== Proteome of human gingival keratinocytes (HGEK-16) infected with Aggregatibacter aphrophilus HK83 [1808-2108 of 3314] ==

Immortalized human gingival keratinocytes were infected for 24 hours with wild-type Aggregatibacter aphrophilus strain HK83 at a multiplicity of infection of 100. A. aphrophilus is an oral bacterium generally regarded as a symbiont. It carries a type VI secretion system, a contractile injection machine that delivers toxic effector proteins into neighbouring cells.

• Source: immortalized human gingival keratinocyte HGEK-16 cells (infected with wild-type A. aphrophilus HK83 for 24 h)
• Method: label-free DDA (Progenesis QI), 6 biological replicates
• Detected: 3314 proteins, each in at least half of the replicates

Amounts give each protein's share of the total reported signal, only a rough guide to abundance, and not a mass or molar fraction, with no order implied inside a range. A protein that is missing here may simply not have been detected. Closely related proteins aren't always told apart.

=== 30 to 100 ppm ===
AATF (Protein AATF); ACO1 (Cytoplasmic aconitate hydratase); ACOT1/ACOT2 (Acyl-coenzyme A thioesterase 1); AP3D1 (AP-3 complex subunit delta-1); ASAH1 (Acid ceramidase); BAIAP2 (Brain-specific angiogenesis inhibitor 1-associated protein 2); C20orf27 (UPF0687 protein C20orf27); C7orf50 (Cholesin); CARM1 (Histone-arginine methyltransferase CARM1); CHMP5 (Charged multivesicular body protein 5); CHORDC1 (Cysteine and histidine-rich domain-containing protein 1); CLPX (ATP-dependent clpX-like chaperone, mitochondrial); CMAS (N-acylneuraminate cytidylyltransferase); DCTN4 (Dynactin subunit 4); DDX39A (ATP-dependent RNA helicase DDX39A); DDX42 (ATP-dependent RNA helicase DDX42); DLGAP4 (Disks large-associated protein 4); DNAJA3 (DnaJ homolog subfamily A member 3, mitochondrial); DSC1 (Desmocollin-1); DSG1 (Desmoglein-1); ECPAS (Proteasome adapter and scaffold protein ECM29).
EIF4A2 (Eukaryotic initiation factor 4A-II); ENDOD1 (Endonuclease domain-containing 1 protein); EPS15L1 (Epidermal growth factor receptor substrate 15-like 1); FDXR (NADPH:adrenodoxin oxidoreductase, mitochondrial); FLOT2 (Flotillin-2); FN1 (Fibronectin); GNAQ (Guanine nucleotide-binding protein G(q) subunit alpha); GPX4 (Phospholipid hydroperoxide glutathione peroxidase GPX4); GRSF1 (G-rich sequence factor 1); GYS1 (Glycogen [starch] synthase, muscle); HBS1L (HBS1-like protein); HDAC1 (Histone deacetylase 1); HERC4 (Probable E3 ubiquitin-protein ligase HERC4); HRNR (Hornerin); IMPA2 (Inositol monophosphatase 2); ITPR3 (Inositol 1,4,5-trisphosphate-gated calcium channel ITPR3); LSM14B (Protein LSM14 homolog B); LSM4 (U6 snRNA-associated Sm-like protein LSm4); LUZP1 (Leucine zipper protein 1); LYAR (Cell growth-regulating nucleolar protein); MCCC2 (Methylcrotonoyl-CoA carboxylase beta chain, mitochondrial).
METAP1 (Methionine aminopeptidase 1); MMAB (Corrinoid adenosyltransferase MMAB); MRPL45 (Large ribosomal subunit protein mL45); MRPL46 (Large ribosomal subunit protein mL46); MRPS18B (Small ribosomal subunit protein mS40); MYO6 (Unconventional myosin-VI); NDUFB8 (NADH dehydrogenase [ubiquinone] 1 beta subcomplex subunit 8, mitochondrial); NECAP2 (Adaptin ear-binding coat-associated protein 2); NIPSNAP2 (Protein NipSnap homolog 2); NQO2 (Ribosyldihydronicotinamide dehydrogenase [quinone]); NT5DC1 (5'-nucleotidase domain-containing protein 1); NUDCD1 (NudC domain-containing protein 1); NUP153 (Nuclear pore complex protein Nup153); NUP155 (Nuclear pore complex protein Nup155); NUP160 (Nuclear pore complex protein Nup160); NUP205 (Nuclear pore complex protein Nup205); NUP37 (Nucleoporin Nup37); OCIAD2 (OCIA domain-containing protein 2); OPA1 (Dynamin-like 120 kDa protein, mitochondrial); OXCT1 (Succinyl-CoA:3-ketoacid coenzyme A transferase 1, mitochondrial); PAWR (PRKC apoptosis WT1 regulator protein).
PDS5A (Sister chromatid cohesion protein PDS5 homolog A); PLRG1 (Pleiotropic regulator 1); POLR2D (DNA-directed RNA polymerase II subunit RPB4); PPP1R12A (Protein phosphatase 1 regulatory subunit 12A); PPP3CA (Protein phosphatase 3 catalytic subunit alpha); PRKAB1/PRKAB2 (5'-AMP-activated protein kinase subunit beta-1); PRPF6 (Pre-mRNA-processing factor 6); PRPSAP2 (Phosphoribosyl pyrophosphate synthase-associated protein 2); PRRC2C (Protein PRRC2C); PTPN11 (Tyrosine-protein phosphatase non-receptor type 11); PTRH2 (Peptidyl-tRNA hydrolase 2, mitochondrial); PYCR2 (Pyrroline-5-carboxylate reductase 2); RAB31 (Ras-related protein Rab-31); RAB9A (Ras-related protein Rab-9A); RAD50 (DNA repair protein RAD50); RIDA (2-iminobutanoate/2-iminopropanoate deaminase); rpsE (30S ribosomal protein S5) from Aggregatibacter aphrophilus; rpsO (30S ribosomal protein S15) from Aggregatibacter aphrophilus; RRS1 (Ribosome biogenesis regulatory protein homolog); SART3 (Spliceosome associated factor 3, U4/U6 recycling protein); SCC1398_0206600 (Ferritin) from Aggregatibacter aphrophilus.
SEC11A (Signal peptidase complex catalytic subunit SEC11A); SEC23A (Protein transport protein SEC23); SERPINB13 (Serpin B13); SLC44A2 (Choline transporter-like protein 2); SPINT1 (Kunitz-type protease inhibitor 1); SRSF5 (Serine/arginine-rich splicing factor 5); SUPT5H (Transcription elongation factor SPT5); TATDN1 (Deoxyribonuclease TATDN1); TBL2 (Transducin beta-like protein 2); TBL3 (Transducin beta-like protein 3); TIPRL (TIP41-like protein); TMEM43 (Transmembrane protein 43); TMX2 (Thioredoxin-related transmembrane protein 2); TOMM22 (Mitochondrial import receptor subunit TOM22 homolog); TSSC4 (U5 small nuclear ribonucleoprotein TSSC4); TXNRD1 (Thioredoxin reductase 1, cytoplasmic); U2SURP (U2 snRNP-associated SURP motif-containing protein); UBQLN4 (Ubiquilin-4); UCK2 (Uridine-cytidine kinase 2); UPP1 (Uridine phosphorylase 1); USP7 (Ubiquitin carboxyl-terminal hydrolase 7).
WTAP (Pre-mRNA-splicing regulator WTAP); YTHDF3 (YTH domain-containing family protein 3); ZNF326 (DBIRD complex subunit ZNF326).

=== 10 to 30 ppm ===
A0A2R8Y570 (Protein 4.1); AAMDC (Mth938 domain-containing protein); aceE (Pyruvate dehydrogenase E1 component); ACTR5 (Actin-related protein 5); ADI1 (Acireductone dioxygenase); ADJ80_02880 (Peptidyl-prolyl cis-trans isomerase) from Aggregatibacter aphrophilus; ADNP (Activity-dependent neuroprotector homeobox protein); AFAP1L2 (Actin filament-associated protein 1-like 2); AGA (N(4)-(beta-N-acetylglucosaminyl)-L-asparaginase); AIP (AH receptor-interacting protein); AKAP2 (A-kinase anchor protein 2); AKAP8L (A-kinase anchor protein 8-like); AP3S1 (AP-3 complex subunit sigma-1); ARGLU1 (Arginine and glutamate-rich protein 1); ARHGEF1 (Rho guanine nucleotide exchange factor 1); BAG2 (BAG family molecular chaperone regulator 2); BICD2 (Protein bicaudal D homolog 2); BLMH (Bleomycin hydrolase); BROX (BRO1 domain-containing protein BROX); CASP1 (Caspase-1).
CASP4 (Caspase-4); CD109 (CD109 antigen); CDH3 (Cadherin-3); CHMP4A (Charged multivesicular body protein 4a); CIAO2B (Cytosolic iron-sulfur assembly component 2B); CNP (2',3'-cyclic-nucleotide 3'-phosphodiesterase); COMMD8 (COMM domain-containing protein 8); CSPG4 (Chondroitin sulfate proteoglycan 4); CUL3 (Cullin-3); DARS2 (Aspartate--tRNA ligase, mitochondrial); DBT (Lipoamide acyltransferase component of branched-chain alpha-keto acid dehydrogenase complex, mitochondrial); DHRS4 (Dehydrogenase/reductase SDR family member 4); DIS3 (Exosome complex exonuclease RRP44); DOCK6 (Dedicator of cytokinesis protein 6); DPM1 (Dolichol-phosphate mannosyltransferase subunit 1); EIF1AD (Probable RNA-binding protein EIF1AD); ELAC2 (Zinc phosphodiesterase ELAC protein 2); ELP1 (Elongator complex protein 1); ENAH (Protein enabled homolog); EPHX1 (Epoxide hydrolase 1).
ESRP1 (Epithelial splicing regulatory protein 1); EXOSC4 (Exosome complex component RRP41); EXOSC6 (Exosome complex component MTR3); EXOSC7 (Exosome complex component RRP42); FOSL2 (Fos-related antigen 2); GALE (UDP-glucose 4-epimerase); GAPVD1 (GTPase-activating protein and VPS9 domain-containing protein 1); GATD3 (Glutamine amidotransferase-like class 1 domain-containing protein 3, mitochondrial); GBA (Glucosylceramidase); GEMIN6 (Gem-associated protein 6); GFM1 (Elongation factor G, mitochondrial); GINS2 (DNA replication complex GINS protein PSF2); GIPC1 (PDZ domain-containing protein GIPC1); GMPPB (Mannose-1-phosphate guanylyltransferase catalytic subunit beta); GNAI1 (Guanine nucleotide-binding protein G(i) subunit alpha-1); GNG5 (Guanine nucleotide-binding protein G(I)/G(S)/G(O) subunit gamma-5); GPS1 (COP9 signalosome complex subunit 1); GRWD1 (Glutamate-rich WD repeat-containing protein 1); GSDME (Gasdermin-E); GSTK1 (Glutathione S-transferase kappa 1).
GSTM3 (Glutathione S-transferase Mu 3); GUSB (Beta-glucuronidase); H0Y626 (RING-type E3 ubiquitin transferase); HEATR1 (HEAT repeat-containing protein 1); HGH1 (Protein HGH1 homolog); HLA-C (HLA class I histocompatibility antigen, C alpha chain); HSPBP1 (Hsp70-binding protein 1); HTRA1 (Serine protease HTRA1); HUWE1 (E3 ubiquitin-protein ligase HUWE1); IDH3B (Isocitrate dehydrogenase [NAD] subunit beta, mitochondrial); IDH3G (Isocitrate dehydrogenase [NAD] subunit gamma, mitochondrial); IFI35 (Interferon-induced 35 kDa protein); IGFBP7 (Insulin-like growth factor-binding protein 7); IKBIP (Inhibitor of nuclear factor kappa-B kinase-interacting protein); INF2 (Inverted formin-2); IPO11 (Importin-11); IST1 (IST1 homolog); ITCH (E3 ubiquitin-protein ligase Itchy homolog); ITGB6 (Integrin beta-6); LAMC1 (Laminin subunit gamma-1).
LEMD3 (Inner nuclear membrane protein Man1); LNPK (Endoplasmic reticulum junction formation protein lunapark); LSR (Lipolysis-stimulated lipoprotein receptor); LYST (Lysosomal-trafficking regulator); MAPK14 (Mitogen-activated protein kinase 14); MAPK3 (Mitogen-activated protein kinase 3); MCRIP1 (Mapk-regulated corepressor-interacting protein 1); MCU (Calcium uniporter protein, mitochondrial); ME1 (NADP-dependent malic enzyme); MMP14 (Matrix metalloproteinase-14); MOV10 (Helicase MOV-10); MRPL1 (Large ribosomal subunit protein uL1m); MRPS22 (Small ribosomal subunit protein mS22); MRPS27 (Small ribosomal subunit protein mS27); MTCH2 (Mitochondrial carrier homolog 2); MTHFD1L (Monofunctional C1-tetrahydrofolate synthase, mitochondrial); MTX1 (Metaxin-1); MYO1D (Unconventional myosin-Id); NAPG (Gamma-soluble NSF attachment protein); NAT10 (RNA cytidine acetyltransferase).
NCAPD2 (Condensin complex subunit 1); NCAPH (Condensin complex subunit 2); NDUFB3 (NADH dehydrogenase [ubiquinone] 1 beta subcomplex subunit 3); NELFB (Negative elongation factor B); NFKB2 (Nuclear factor NF-kappa-B p100 subunit); NIF3L1 (NIF3-like protein 1); NOC2L (Nucleolar complex protein 2 homolog); NOSIP (Nitric oxide synthase-interacting protein); NRBP1 (Nuclear receptor-binding protein); NTMT1 (N-terminal Xaa-Pro-Lys N-methyltransferase 1); OAS2 (2'-5'-oligoadenylate synthase 2); OAS3 (2'-5'-oligoadenylate synthase 3); PAK1 (Serine/threonine-protein kinase PAK 1); PDCD10 (Programmed cell death protein 10); PDHX (Pyruvate dehydrogenase protein X component, mitochondrial); pgk (Phosphoglycerate kinase) from Aggregatibacter aphrophilus; PGM3 (Phosphoacetylglucosamine mutase); PIGT (GPI-anchor transamidase component PIGT); PIH1D1 (PIH1 domain-containing protein 1); PITRM1 (Presequence protease, mitochondrial).
PKN2 (Serine/threonine-protein kinase N2); PKP2 (Plakophilin-2); PLEK2 (Pleckstrin-2); PMVK (Phosphomevalonate kinase); PNN (Pinin); PNPT1 (Polyribonucleotide nucleotidyltransferase 1, mitochondrial); POLR2A (DNA-directed RNA polymerase II subunit RPB1); PPAT (Amidophosphoribosyltransferase); PPP1CC (Serine/threonine-protein phosphatase PP1-gamma catalytic subunit); PPP2R1B (Serine/threonine-protein phosphatase 2A 65 kDa regulatory subunit A beta isoform); PPP4C (Serine/threonine-protein phosphatase 4 catalytic subunit); PPP6R3 (Serine/threonine-protein phosphatase 6 regulatory subunit 3); PRKAR2A (cAMP-dependent protein kinase type II-alpha regulatory subunit); PRXL2A (Peroxiredoxin-like 2A); PSPH (Phosphoserine phosphatase); PTER (N-acetyltaurine hydrolase); PTPRF (Receptor-type tyrosine-protein phosphatase F); PURA (Transcriptional activator protein Pur-alpha); RAB23 (Ras-related protein Rab-23); RALB (Ras-related protein Ral-B).
RBM12 (RNA-binding protein 12); REPS1 (RalBP1-associated Eps domain-containing protein 1); RFC5 (Replication factor C subunit 5); RNASEH2A (Ribonuclease H2 subunit A); RPL7L1 (Ribosomal protein uL30-like); rpsJ (30S ribosomal protein S10) from Aggregatibacter aphrophilus; rpsS (30S ribosomal protein S19) from Aggregatibacter aphrophilus; RRAS (Ras-related protein R-Ras); RRP1 (Ribosomal RNA processing protein 1 homolog A); RWDD1 (RWD domain-containing protein 1); S100A7 (Protein S100-A7); S100P (Protein S100-P); SCAF4 (Splicing factor, arginine/serine-rich 15); SCYL1 (N-terminal kinase-like protein); SDF2L1 (Stromal cell-derived factor 2-like protein 1); SEC16A (Protein transport protein Sec16A); SEC23B (Protein transport protein Sec23B); SEC23IP (SEC23-interacting protein); SFXN3 (Sideroflexin-3); SHC1 (SHC-transforming protein 1).
SMARCE1 (SWI/SNF-related matrix-associated actin-dependent regulator of chromatin subfamily E member 1); SMC1A (Structural maintenance of chromosomes protein 1A); SMTN (Smoothelin); SNW1 (SNW domain-containing protein 1); SPAG9 (C-Jun-amino-terminal kinase-interacting protein 4); SRC/FYN (Proto-oncogene tyrosine-protein kinase Src); SRPK1 (SRSF protein kinase 1); STAM2 (Signal transducing adapter molecule 2); STAT2 (Signal transducer and activator of transcription 2); STK26 (Serine/threonine-protein kinase 26); STRN (Striatin); SUMF2 (Inactive C-alpha-formylglycine-generating enzyme 2); TCERG1 (Transcription elongation regulator 1); TES (Testin); THOP1 (Thimet oligopeptidase); TIMM10 (Mitochondrial import inner membrane translocase subunit Tim10); TMEM126A (Transmembrane protein 126A); TPBG (Trophoblast glycoprotein); TTC1 (Tetratricopeptide repeat protein 1); TWF2 (Twinfilin-2).
TXNDC9 (Thioredoxin domain-containing protein 9); UBQLN2 (Ubiquilin-2); UFC1 (Ubiquitin-fold modifier-conjugating enzyme 1); USP24 (Ubiquitin carboxyl-terminal hydrolase 24); VPS25 (Vacuolar protein-sorting-associated protein 25); WDR12 (Ribosome biogenesis protein WDR12); WDR18 (WD repeat-containing protein 18); WDR75 (WD repeat-containing protein 75); XPO5 (Exportin-5); YTHDF1 (YTH domain-containing family protein 1); ZC3H15 (Zinc finger CCCH domain-containing protein 15); ZCCHC8 (Zinc finger CCHC domain-containing protein 8); ZPR1 (Zinc finger protein ZPR1).